## LRP1 – Uncharacterized protein in Cavia porcellus

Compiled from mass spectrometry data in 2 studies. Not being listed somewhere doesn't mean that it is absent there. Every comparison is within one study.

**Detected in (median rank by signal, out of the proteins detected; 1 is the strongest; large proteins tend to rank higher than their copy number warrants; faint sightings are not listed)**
  sclera | #9 of 6100 (1 study)
  choroid | #12 of 6700 (1 study)
  retina | #180 of 6600 (1 study)
  cochlea | #220 of 1300 (1 study)